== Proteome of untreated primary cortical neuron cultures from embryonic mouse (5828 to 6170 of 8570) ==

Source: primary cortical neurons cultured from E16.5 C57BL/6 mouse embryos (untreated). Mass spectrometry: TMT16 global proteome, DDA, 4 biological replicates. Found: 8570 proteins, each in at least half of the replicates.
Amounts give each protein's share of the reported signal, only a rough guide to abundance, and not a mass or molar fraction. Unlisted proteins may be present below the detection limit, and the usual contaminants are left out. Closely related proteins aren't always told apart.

5828. Zgpat (Zinc finger CCCH-type with G patch domain-containing protein) [25 ppm]
5829. Itga3 (Integrin alpha-3) [25 ppm]
5830. Man2b2 (Epididymis-specific alpha-mannosidase) [25 ppm]
5831. Brat1 (Integrator complex assembly factor BRAT1) [25 ppm]
5832. Diaph2 (Protein diaphanous homolog 2) [25 ppm]
5833. Fhip2b (FHF complex subunit HOOK-interacting protein 2B) [25 ppm]
5834. Spindoc (Spindlin interactor and repressor of chromatin-binding protein) [25 ppm]
5835. Entpd5 (Ectonucleoside triphosphate diphosphohydrolase 5) [25 ppm]
5836. Rps6ka1 (Ribosomal protein S6 kinase alpha-1) [25 ppm]
5837. Cthrc1 (Collagen triple helix repeat-containing protein 1) [25 ppm]
5838. Atxn3 (Ataxin-3) [25 ppm]
5839. Bud13 (BUD13 homolog) [25 ppm]
5840. Mcm7 (DNA replication licensing factor MCM7) [25 ppm]
5841. Dmac2 (Distal membrane-arm assembly complex protein 2) [25 ppm]
5842. Mtatp6 (ATP synthase F(0) complex subunit a) [25 ppm]
5843. Fam124a (Family with sequence similarity 124, member A) [25 ppm]
5844. Mllt11 (Protein AF1q) [25 ppm]
5845. Yipf3 (Protein YIPF3) [25 ppm]
5846. Taf10 (Transcription initiation factor TFIID subunit 10) [25 ppm]
5847. Tada2b (Transcriptional adaptor 2B) [25 ppm]
5848. Ankrd54 (Ankyrin repeat domain-containing protein 54) [25 ppm]
5849. Lsm6 (U6 snRNA-associated Sm-like protein LSm6) [25 ppm]
5850. Mturn (Maturin) [25 ppm]
5851. Polr3e (DNA-directed RNA polymerase III subunit RPC5) [25 ppm]
5852. Ddx10 (Probable ATP-dependent RNA helicase DDX10) [25 ppm]
5853. St8sia4 (CMP-N-acetylneuraminate-poly-alpha-2,8-sialyltransferase) [25 ppm]
5854. Pop4 (Ribonuclease P protein subunit p29) [25 ppm]
5855. Ino80 (Chromatin-remodeling ATPase INO80) [25 ppm]
5856. Nrde2 (Nuclear exosome regulator NRDE2) [25 ppm]
5857. Abcc1 (Multidrug resistance-associated protein 1) [25 ppm]
5858. Tvp23b (Golgi apparatus membrane protein TVP23 homolog B) [25 ppm]
5859. Rab24 (Ras-related protein Rab-24) [25 ppm]
5860. Rell2 (RELT-like protein 2) [24 ppm]
5861. Cd2ap (CD2-associated protein) [24 ppm]
5862. Hycc1 (Hyccin) [24 ppm]
5863. Bmi1 (Polycomb complex protein BMI-1) [24 ppm]
5864. Nudt2 (Bis(5'-nucleosyl)-tetraphosphatase [asymmetrical]) [24 ppm]
5865. Gclc (Glutamate--cysteine ligase catalytic subunit) [24 ppm]
5866. Frmpd3 (FERM and PDZ domain containing 3) [24 ppm]
5867. Prcp (Lysosomal Pro-X carboxypeptidase) [24 ppm]
5868. Hira (Protein HIRA) [24 ppm]
5869. Khnyn (Protein KHNYN) [24 ppm]
5870. Syt13 (Synaptotagmin-13) [24 ppm]
5871. Akt1s1 (Proline-rich AKT1 substrate 1) [24 ppm]
5872. Mmtag2 (Multiple myeloma tumor-associated protein 2 homolog) [24 ppm]
5873. Rpap2 (Putative RNA polymerase II subunit B1 CTD phosphatase Rpap2) [24 ppm]
5874. Cyb5d2 (Neuferricin) [24 ppm]
5875. Arhgef10l (Rho guanine nucleotide exchange factor 10-like protein) [24 ppm]
5876. Pomk (Protein O-mannose kinase) [24 ppm]
5877. Phkb (Phosphorylase b kinase regulatory subunit beta) [24 ppm]
5878. Mtg1 (Mitochondrial ribosome-associated GTPase 1) [24 ppm]
5879. Snrnp27 (U4/U6.U5 small nuclear ribonucleoprotein 27 kDa protein) [24 ppm]
5880. Ptpdc1 (Protein tyrosine phosphatase domain-containing protein 1) [24 ppm]
5881. Fam210a (Protein FAM210A) [24 ppm]
5882. Ift140 (Intraflagellar transport protein 140 homolog) [24 ppm]
5883. Icam1 (Intercellular adhesion molecule 1) [24 ppm]
5884. Cav1 (Caveolin-1) [24 ppm]
5885. Ppan (Suppressor of SWI4 1 homolog) [24 ppm]
5886. Rpa2 (Replication protein A 32 kDa subunit) [24 ppm]
5887. Smad2 (Mothers against decapentaplegic homolog 2) [24 ppm]
5888. Bcam (Basal cell adhesion molecule) [24 ppm]
5889. Dnal4 (Dynein axonemal light chain 4) [24 ppm]
5890. Drp2 (Dystrophin-related protein 2) [24 ppm]
5891. Ldlr (Low-density lipoprotein receptor) [24 ppm]
5892. Armt1 (Damage-control phosphatase ARMT1) [24 ppm]
5893. Acsl5 (Long-chain-fatty-acid--CoA ligase 5) [24 ppm]
5894. Zmat3 (Zinc finger matrin-type protein 3) [24 ppm]
5895. Trit1 (tRNA dimethylallyltransferase) [24 ppm]
5896. Ntan1 (Protein N-terminal asparagine amidohydrolase) [24 ppm]
5897. Q8K039 (Uncharacterized protein KIAA1143 homolog) [24 ppm]
5898. Tbc1d12 (TBC1 domain family member 12) [24 ppm]
5899. Pex11b (Peroxisomal membrane protein 11B) [24 ppm]
5900. Kcnk10 (Potassium channel subfamily K member 10) [24 ppm]
5901. Alg11 (GDP-Man:Man(3)GlcNAc(2)-PP-Dol alpha-1,2-mannosyltransferase) [24 ppm]
5902. Cnp (2',3'-cyclic-nucleotide 3'-phosphodiesterase) [24 ppm]
5903. Dvl2 (Segment polarity protein dishevelled homolog DVL-2) [24 ppm]
5904. Ankzf1 (tRNA endonuclease ANKZF1) [24 ppm]
5905. Cntfr (Ciliary neurotrophic factor receptor subunit alpha) [24 ppm]
5906. Rpl27a (Large ribosomal subunit protein uL15) [24 ppm]
5907. Mbd1 (Methyl-CpG-binding domain protein 1) [24 ppm]
5908. Mgll (Monoglyceride lipase) [24 ppm]
5909. Klhl42 (Kelch-like protein 42) [24 ppm]
5910. Nudt16 (U8 snoRNA-decapping enzyme) [24 ppm]
5911. Kcnj4 (Inward rectifier potassium channel 4) [24 ppm]
5912. Mfsd6 (Major facilitator superfamily domain-containing protein 6) [24 ppm]
5913. Sntb2 (Beta-2-syntrophin) [24 ppm]
5914. Wdr17 (WD repeat domain 17) [24 ppm]
5915. Secisbp2 (Selenocysteine insertion sequence-binding protein 2) [24 ppm]
5916. Gamt (Guanidinoacetate N-methyltransferase) [24 ppm]
5917. Nup43 (Nucleoporin Nup43) [24 ppm]
5918. Extl2 (Exostosin-like 2) [24 ppm]
5919. Aaas (Aladin) [24 ppm]
5920. Pex3 (Peroxisomal biogenesis factor 3) [24 ppm]
5921. Mettl3 (N(6)-adenosine-methyltransferase catalytic subunit METTL3) [24 ppm]
5922. Chd9 (Chromodomain-helicase-DNA-binding protein 9) [24 ppm]
5923. Pex16 (Peroxisomal membrane protein PEX16) [24 ppm]
5924. Mrpl52 (Large ribosomal subunit protein mL52) [24 ppm]
5925. Ing3 (Inhibitor of growth protein 3) [24 ppm]
5926. Znf385b (Zinc finger protein 385B) [24 ppm]
5927. Ndufb1 (NADH dehydrogenase [ubiquinone] 1 beta subcomplex subunit 1) [24 ppm]
5928. Nol7 (U3 small nucleolar RNA-associated protein NOL7) [24 ppm]
5929. Sema3a (Semaphorin-3A) [24 ppm]
5930. Tceal9 (Transcription elongation factor A protein-like 9) [24 ppm]
5931. Fkbpl (FK506-binding protein-like) [24 ppm]
5932. Ssr1 (Translocon-associated protein subunit alpha) [24 ppm]
5933. Nadk2 (NAD kinase 2, mitochondrial) [23 ppm]
5934. Txnl4b (Thioredoxin-like protein 4B) [23 ppm]
5935. Gstk1 (Glutathione S-transferase kappa 1) [23 ppm]
5936. Cdk5r1 (Cyclin-dependent kinase 5 activator 1) [23 ppm]
5937. Mbnl1 (Muscleblind like splicing regulator 1) [23 ppm]
5938. Q32M26 (Uncharacterized protein C11orf87 homolog) [23 ppm]
5939. Golga7 (Golgin subfamily A member 7) [23 ppm]
5940. Itm2a (Integral membrane protein 2A) [23 ppm]
5941. Rab22a (Ras-related protein Rab-22A) [23 ppm]
5942. Clmn (Calmin) [23 ppm]
5943. Ptcd2 (Pentatricopeptide repeat-containing protein 2, mitochondrial) [23 ppm]
5944. 1110065P20Rik (Uncharacterized protein C1orf122 homolog) [23 ppm]
5945. Slx4 (Structure-specific endonuclease subunit SLX4) [23 ppm]
5946. Ttll1 (Polyglutamylase complex subunit TTLL1) [23 ppm]
5947. Helz (Probable helicase with zinc finger domain) [23 ppm]
5948. Ube2f (NEDD8-conjugating enzyme UBE2F) [23 ppm]
5949. Xrcc5 (X-ray repair cross-complementing protein 5) [23 ppm]
5950. Kcnb2 (Potassium voltage-gated channel subfamily B member 2) [23 ppm]
5951. Rmnd1 (Required for meiotic nuclear division protein 1 homolog) [23 ppm]
5952. Lrrc73 (Leucine-rich repeat-containing protein 73) [23 ppm]
5953. Ercc5 (DNA excision repair protein ERCC-5) [23 ppm]
5954. Herpud1 (Homocysteine-responsive endoplasmic reticulum-resident ubiquitin-like domain member 1 protein) [23 ppm]
5955. Gnai3 (Guanine nucleotide-binding protein G(i) subunit alpha-3) [23 ppm]
5956. Pan3 (PAN2-PAN3 deadenylation complex subunit Pan3) [23 ppm]
5957. Smarcd2 (SWI/SNF-related matrix-associated actin-dependent regulator of chromatin subfamily D member 2) [23 ppm]
5958. Slc4a4 (Electrogenic sodium bicarbonate cotransporter 1) [23 ppm]
5959. Timp2 (Metalloproteinase inhibitor 2) [23 ppm]
5960. Ptprm (Receptor-type tyrosine-protein phosphatase mu) [23 ppm]
5961. Pdk2 ([Pyruvate dehydrogenase (acetyl-transferring)] kinase isozyme 2, mitochondrial) [23 ppm]
5962. Hmox1 (Heme oxygenase 1) [23 ppm]
5963. Foxj3 (Forkhead box protein J3) [23 ppm]
5964. Selenos (Selenoprotein S) [23 ppm]
5965. Cbr3 (Carbonyl reductase [NADPH] 3) [23 ppm]
5966. 4933427D14Rik (RIKEN cDNA 4933427D14 gene) [23 ppm]
5967. Bcl9l (B-cell CLL/lymphoma 9-like protein) [23 ppm]
5968. Kcnip2 (A-type potassium channel modulatory protein KCNIP2) [23 ppm]
5969. H1-3 (Histone H1.3) [23 ppm]
5970. Prmt7 (Protein arginine N-methyltransferase 7) [23 ppm]
5971. Pcdhga8 (Protocadherin gamma A8) [23 ppm]
5972. Wscd1 (Sialate:O-sulfotransferase 1) [23 ppm]
5973. D3Ertd751e (UPF0462 protein C4orf33 homolog) [23 ppm]
5974. Mthfsd (Methenyltetrahydrofolate synthase domain-containing protein) [23 ppm]
5975. Psen1 (Presenilin-1) [23 ppm]
5976. Map3k13 (Mitogen-activated protein kinase kinase kinase 13) [23 ppm]
5977. Q91WD4 (UPF0415 protein C7orf25 homolog) [23 ppm]
5978. Wdr41 (WD repeat-containing protein 41) [23 ppm]
5979. Ice1 (Little elongation complex subunit 1) [23 ppm]
5980. Rfk (Riboflavin kinase) [23 ppm]
5981. Dusp28 (Dual specificity phosphatase 28) [23 ppm]
5982. Zkscan16 (Zinc finger with KRAB and SCAN domains 16) [23 ppm]
5983. Ppp1r3f (Protein phosphatase 1 regulatory subunit 3F) [23 ppm]
5984. Tprg1l (Tumor protein p63-regulated gene 1-like protein) [23 ppm]
5985. Exosc1 (Exosome complex component CSL4) [23 ppm]
5986. Xylt2 (Xylosyltransferase 2) [23 ppm]
5987. Cntnap3 (Contactin associated protein-like 3) [23 ppm]
5988. Hmgxb4 (High mobility group protein 2-like 1) [23 ppm]
5989. Lmo3/Lmo1 (LIM domain only protein 3) [23 ppm]
5990. Tubb6 (Tubulin beta-6 chain) [23 ppm]
5991. Prelid1 (PRELI domain-containing protein 1, mitochondrial) [23 ppm]
5992. Q8BN57 (Protein C3orf33 homolog) [23 ppm]
5993. Sdad1 (Protein SDA1 homolog) [23 ppm]
5994. Orc4 (Origin recognition complex subunit 4) [23 ppm]
5995. Smc1b (Structural maintenance of chromosomes protein 1B) [23 ppm]
5996. Nudt5 (ADP-sugar pyrophosphatase) [23 ppm]
5997. Arl6ip1 (ADP-ribosylation factor-like protein 6-interacting protein 1) [23 ppm]
5998. Rpa3 (Replication protein A 14 kDa subunit) [23 ppm]
5999. Dagla (Diacylglycerol lipase-alpha) [23 ppm]
6000. Pitpnm3 (Membrane-associated phosphatidylinositol transfer protein 3) [23 ppm]
6001. Tet3 (Methylcytosine dioxygenase TET3) [23 ppm]
6002. Syf2 (Pre-mRNA-splicing factor SYF2) [23 ppm]
6003. Pno1 (RNA-binding protein PNO1) [23 ppm]
6004. Slc29a1 (Equilibrative nucleoside transporter 1) [23 ppm]
6005. 2310022A10Rik (Uncharacterized protein C19orf47 homolog) [23 ppm]
6006. Wdr45b (WD repeat domain phosphoinositide-interacting protein 3) [23 ppm]
6007. Rsbn1l (Round spermatid basic protein 1-like) [23 ppm]
6008. Fbxl19 (F-box/LRR-repeat protein 19) [23 ppm]
6009. Bloc1s5 (Biogenesis of lysosome-related organelles complex 1 subunit 5) [23 ppm]
6010. Ache (Acetylcholinesterase) [23 ppm]
6011. Timm8b (Mitochondrial import inner membrane translocase subunit Tim8 B) [23 ppm]
6012. Ankrd40 (Ankyrin repeat domain-containing protein 40) [23 ppm]
6013. Rpgrip1l (Protein fantom) [23 ppm]
6014. Pabpc5 (Polyadenylate-binding protein 5) [23 ppm]
6015. Commd7 (COMM domain-containing protein 7) [23 ppm]
6016. Lpcat4 (Lysophospholipid acyltransferase LPCAT4) [23 ppm]
6017. Cenpc (Centromere protein C) [23 ppm]
6018. Tmem192 (Transmembrane protein 192) [23 ppm]
6019. Fbxo3 (F-box only protein 3) [23 ppm]
6020. Rps6kb2 (Ribosomal protein S6 kinase beta-2) [23 ppm]
6021. Smug1 (Single-strand selective monofunctional uracil DNA glycosylase) [23 ppm]
6022. Dnajc25 (DnaJ homolog subfamily C member 25) [23 ppm]
6023. Haus8 (HAUS augmin-like complex subunit 8) [23 ppm]
6024. Tp53rkb (EKC/KEOPS complex subunit Tp53rkb) [22 ppm]
6025. Oxld1 (Oxidoreductase-like domain-containing protein 1) [22 ppm]
6026. Stag2 (Cohesin subunit SA-2) [22 ppm]
6027. Mindy3 (Ubiquitin carboxyl-terminal hydrolase MINDY-3) [22 ppm]
6028. Serf2 (Small EDRK-rich factor 2) [22 ppm]
6029. Tspan7 (Tetraspanin-7) [22 ppm]
6030. Bivm (Basic immunoglobulin-like variable motif-containing protein) [22 ppm]
6031. Derpc (Decreased expression in renal and prostate cancer protein) [22 ppm]
6032. Sez6 (Seizure protein 6) [22 ppm]
6033. Ess2 (Splicing factor ESS-2 homolog) [22 ppm]
6034. Cfap298 (Cilia- and flagella-associated protein 298) [22 ppm]
6035. Tbc1d16 (TBC1 domain family, member 16) [22 ppm]
6036. Erf (ETS domain-containing transcription factor ERF) [22 ppm]
6037. Phc1 (Polyhomeotic-like protein 1) [22 ppm]
6038. Vamp1 (Vesicle-associated membrane protein 1) [22 ppm]
6039. Phaf1 (Phagosome assembly factor 1) [22 ppm]
6040. Mea1 (Male-enhanced antigen 1) [22 ppm]
6041. Pcp4l1 (Purkinje cell protein 4-like protein 1) [22 ppm]
6042. Cers6 (Ceramide synthase 6) [22 ppm]
6043. Med19 (Mediator of RNA polymerase II transcription subunit 19) [22 ppm]
6044. Xpo4 (Exportin-4) [22 ppm]
6045. Rgs8 (Regulator of G-protein signaling 8) [22 ppm]
6046. Ust (Uronyl 2-sulfotransferase) [22 ppm]
6047. Scrn3 (Secernin-3) [22 ppm]
6048. Aamp (Angio-associated migratory cell protein) [22 ppm]
6049. Sptlc2 (Serine palmitoyltransferase 2) [22 ppm]
6050. Ift52 (Intraflagellar transport protein 52 homolog) [22 ppm]
6051. Ap1s1 (AP-1 complex subunit sigma-1A) [22 ppm]
6052. Tsen34 (tRNA-splicing endonuclease subunit Sen34) [22 ppm]
6053. Erap1 (Endoplasmic reticulum aminopeptidase 1) [22 ppm]
6054. Crppa (D-ribitol-5-phosphate cytidylyltransferase) [22 ppm]
6055. Actr5 (Actin-related protein 5) [22 ppm]
6056. Malsu1 (Mitochondrial assembly of ribosomal large subunit protein 1) [22 ppm]
6057. Ptgr3 (Prostaglandin reductase-3) [22 ppm]
6058. Rspo2 (R-spondin-2) [22 ppm]
6059. Spry4 (Protein sprouty homolog 4) [22 ppm]
6060. Mgrn1 (E3 ubiquitin-protein ligase MGRN1) [22 ppm]
6061. Pecr (Peroxisomal trans-2-enoyl-CoA reductase) [22 ppm]
6062. Peli1 (E3 ubiquitin-protein ligase pellino homolog 1) [22 ppm]
6063. Mboat7 (Membrane-bound acylglycerophosphatidylinositol O-acyltransferase MBOAT7) [22 ppm]
6064. Gnptab (N-acetylglucosamine-1-phosphotransferase subunits alpha/beta) [22 ppm]
6065. Vhl (von Hippel-Lindau disease tumor suppressor) [22 ppm]
6066. Nab1 (NGFI-A-binding protein 1) [22 ppm]
6067. Nek3 (Serine/threonine-protein kinase Nek3) [22 ppm]
6068. Nars2 (Asparaginyl-tRNA synthetase) [22 ppm]
6069. Mettl17 (Ribosome assembly protein METTL17, mitochondrial) [22 ppm]
6070. Mapkbp1 (Mitogen-activated protein kinase-binding protein 1) [22 ppm]
6071. Hsd17b8 ((3R)-3-hydroxyacyl-CoA dehydrogenase) [22 ppm]
6072. Ndufaf3 (NADH dehydrogenase [ubiquinone] 1 alpha subcomplex assembly factor 3) [22 ppm]
6073. Atm (Serine-protein kinase ATM) [22 ppm]
6074. Syngr3 (Synaptogyrin-3) [22 ppm]
6075. Ikbip (Inhibitor of nuclear factor kappa-B kinase-interacting protein) [22 ppm]
6076. Clic1 (Chloride intracellular channel protein 1) [22 ppm]
6077. Asb6 (Ankyrin repeat and SOCS box protein 6) [22 ppm]
6078. Letmd1 (LETM1 domain-containing protein 1) [22 ppm]
6079. Dad1 (Dolichyl-diphosphooligosaccharide--protein glycosyltransferase subunit DAD1) [22 ppm]
6080. Ostm1 (Osteopetrosis-associated transmembrane protein 1) [22 ppm]
6081. Slco3a1 (Solute carrier organic anion transporter family member 3A1) [22 ppm]
6082. Thoc7 (THO complex subunit 7 homolog) [22 ppm]
6083. Kifc1 (Kinesin-like protein KIFC1) [22 ppm]
6084. Pigw (Glucosaminyl-phosphatidylinositol-acyltransferase PIGW) [22 ppm]
6085. Cmc2 (COX assembly mitochondrial protein 2 homolog) [22 ppm]
6086. Nalcn (Sodium leak channel NALCN) [22 ppm]
6087. Rgs20 (Regulator of G-protein signaling 20) [22 ppm]
6088. Aox1 (Aldehyde oxidase 1) [22 ppm]
6089. Mrps2 (Small ribosomal subunit protein uS2m) [22 ppm]
6090. Clcc1 (Chloride channel CLIC-like protein 1) [22 ppm]
6091. Plekhm2 (Pleckstrin homology domain-containing family M member 2) [22 ppm]
6092. Znf280d (Zinc finger protein 280D) [22 ppm]
6093. Slc6a15 (Sodium-dependent neutral amino acid transporter B(0)AT2) [22 ppm]
6094. Mkrn3 (E3 ubiquitin-protein ligase makorin-3) [22 ppm]
6095. Tepsin (AP-4 complex accessory subunit Tepsin) [22 ppm]
6096. Ift25 (Intraflagellar transport protein 25 homolog) [22 ppm]
6097. Hsbp1 (Heat shock factor-binding protein 1) [22 ppm]
6098. Slc25a24 (Mitochondrial adenyl nucleotide antiporter SLC25A24) [22 ppm]
6099. Cluap1 (Clusterin-associated protein 1) [22 ppm]
6100. Ube2j2 (Ubiquitin-conjugating enzyme E2 J2) [22 ppm]
6101. Trim62 (E3 ubiquitin-protein ligase TRIM62) [22 ppm]
6102. Arb2a (Cotranscriptional regulator ARB2A) [22 ppm]
6103. Bad (Bcl2-associated agonist of cell death) [22 ppm]
6104. Lactb2 (Endoribonuclease LACTB2) [22 ppm]
6105. Ccdc32 (Coiled-coil domain-containing protein 32) [21 ppm]
6106. Gabrg2 (Gamma-aminobutyric acid receptor subunit gamma-2) [21 ppm]
6107. Stxbp4 (Syntaxin-binding protein 4) [21 ppm]
6108. Kcnn2 (Small conductance calcium-activated potassium channel protein 2) [21 ppm]
6109. Ccdc167 (Coiled-coil domain-containing protein 167) [21 ppm]
6110. Fgf13 (Fibroblast growth factor 13) [21 ppm]
6111. L2hgdh (L-2-hydroxyglutarate dehydrogenase, mitochondrial) [21 ppm]
6112. N4bp3 (NEDD4-binding protein 3) [21 ppm]
6113. Draxin (Draxin) [21 ppm]
6114. Q922M7 (Ashwin) [21 ppm]
6115. Nlk (Serine/threonine-protein kinase NLK) [21 ppm]
6116. Chid1 (Chitinase domain-containing protein 1) [21 ppm]
6117. Mfhas1 (Malignant fibrous histiocytoma-amplified sequence 1 homolog) [21 ppm]
6118. Rchy1 (RING finger and CHY zinc finger domain-containing protein 1) [21 ppm]
6119. Arhgap17 (Rho GTPase-activating protein 17) [21 ppm]
6120. Fjx1 (Four-jointed box protein 1) [21 ppm]
6121. Prkg2 (cGMP-dependent protein kinase 2) [21 ppm]
6122. Maip1 (m-AAA protease-interacting protein 1, mitochondrial) [21 ppm]
6123. Ksr2 (Kinase suppressor of Ras 2) [21 ppm]
6124. Rapgefl1 (Rap guanine nucleotide exchange factor-like 1) [21 ppm]
6125. Gps2 (G protein pathway suppressor 2) [21 ppm]
6126. Ccnh (Cyclin-H) [21 ppm]
6127. Slc7a6os (Probable RNA polymerase II nuclear localization protein SLC7A6OS) [21 ppm]
6128. Men1 (Menin) [21 ppm]
6129. Nipal3 (NIPA-like protein 3) [21 ppm]
6130. Rpp25 (Ribonuclease P protein subunit p25) [21 ppm]
6131. Pank2 (Pantothenate kinase 2, mitochondrial) [21 ppm]
6132. Nsrp1 (Nuclear speckle splicing regulatory protein 1) [21 ppm]
6133. Spcs3 (Signal peptidase complex subunit 3) [21 ppm]
6134. Fbxo30 (F-box only protein 30) [21 ppm]
6135. Sdhaf1 (Succinate dehydrogenase assembly factor 1, mitochondrial) [21 ppm]
6136. Rtf2 (Replication termination factor 2) [21 ppm]
6137. Dcun1d4 (DCN1-like protein 4) [21 ppm]
6138. Dgcr8 (Microprocessor complex subunit DGCR8) [21 ppm]
6139. Arfip1 (Arfaptin-1) [21 ppm]
6140. Pex10 (Peroxisome biogenesis factor 10) [21 ppm]
6141. Brms1l (Breast cancer metastasis-suppressor 1-like protein) [21 ppm]
6142. Aup1 (Lipid droplet-regulating VLDL assembly factor AUP1) [21 ppm]
6143. Dync2i2 (Cytoplasmic dynein 2 intermediate chain 2) [21 ppm]
6144. Abhd17a (Alpha/beta hydrolase domain-containing protein 17A) [21 ppm]
6145. Rbck1 (RanBP-type and C3HC4-type zinc finger-containing protein 1) [21 ppm]
6146. Pik3c2b (Phosphatidylinositol-4-phosphate 3-kinase catalytic subunit type 2 beta) [21 ppm]
6147. mt-Nd2 (NADH-ubiquinone oxidoreductase chain 2) [21 ppm]
6148. Naglu (Alpha-N-acetylglucosaminidase) [21 ppm]
6149. Tmem59l (Transmembrane protein 59-like) [21 ppm]
6150. Paip2b (Polyadenylate-binding protein-interacting protein 2B) [21 ppm]
6151. Pvr (Poliovirus receptor) [21 ppm]
6152. Rpp25l (Ribonuclease P protein subunit p25-like protein) [21 ppm]
6153. Thoc6 (THO complex subunit 6 homolog) [21 ppm]
6154. Brd9 (Bromodomain-containing protein 9) [21 ppm]
6155. Suds3 (Sin3 histone deacetylase corepressor complex component SDS3) [21 ppm]
6156. Emc6 (ER membrane protein complex subunit 6) [21 ppm]
6157. Gabpa (GA-binding protein alpha chain) [21 ppm]
6158. Fbn1 (Fibrillin-1) [21 ppm]
6159. Gabra3 (Gamma-aminobutyric acid receptor subunit alpha-3) [21 ppm]
6160. Cachd1 (VWFA and cache domain-containing protein 1) [21 ppm]
6161. Rspry1 (RING finger and SPRY domain-containing protein 1) [21 ppm]
6162. Rabepk (Rab9 effector protein with kelch motifs) [21 ppm]
6163. Peg10 (Retrotransposon-derived protein PEG10) [21 ppm]
6164. Scamp2 (Secretory carrier-associated membrane protein 2) [21 ppm]
6165. Ftsj1 (tRNA (cytidine(32)/guanosine(34)-2'-O)-methyltransferase) [21 ppm]
6166. Fam193b (Protein FAM193B) [21 ppm]
6167. Nfkbib (NF-kappa-B inhibitor beta) [21 ppm]
6168. Itm2c (Integral membrane protein 2C) [21 ppm]
6169. Lig1 (DNA ligase 1) [21 ppm]
6170. Lysmd2 (LysM and putative peptidoglycan-binding domain-containing protein 2) [21 ppm]